# SCO6622 ATP/GTP binding protein in Streptomyces coelicolor

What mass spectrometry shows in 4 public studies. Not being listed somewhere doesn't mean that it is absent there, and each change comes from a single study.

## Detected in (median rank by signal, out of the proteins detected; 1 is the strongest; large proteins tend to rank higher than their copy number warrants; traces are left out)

* cultured cells [no. 620 of 1900 (4 studies, 350 to 1100)]

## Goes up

* M1152 vs M145 at 33 h after inoculation — mycelium of Streptomyces coelicolor M1152 from batch fermentations vs mycelium of Streptomyces coelicolor M145 from batch fermentations — 1.9× (n=3)

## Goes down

* strain 2H1A vs wild type — Streptomyces coelicolor colonies grown on SFM agar — 2× (n=3)
* strain 2H1I vs wild type — Streptomyces coelicolor colonies grown on SFM agar — 2.2× (n=3)
* strain 8H1B vs wild type — Streptomyces coelicolor colonies grown on SFM agar — 2.1× (n=3)
* strain 9H1A vs wild type — Streptomyces coelicolor colonies grown on SFM agar — 1.8× (n=3)
* strain 9H1B vs wild type — Streptomyces coelicolor colonies grown on SFM agar — 2.3× (n=3)